Title: Ixodes ricinus V5I183 (putative aconitase/aconitase aconitase superfamily)

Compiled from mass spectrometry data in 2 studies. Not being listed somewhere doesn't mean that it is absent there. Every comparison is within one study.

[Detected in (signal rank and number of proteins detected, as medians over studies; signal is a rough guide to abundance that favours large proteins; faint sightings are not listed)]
• midgut | no. 240 of 740 (2 studies, 230 to 240)

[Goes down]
• midgut of adult female Ixodes ricinus ticks; 3 days of feeding vs unfed: 1.8× (n=3)
• midgut of adult female Ixodes ricinus ticks; 5 days of feeding vs unfed: 3.1× (n=3)
• midgut of adult female Ixodes ricinus ticks; 6 days after detachment vs unfed: 1.8× (n=3)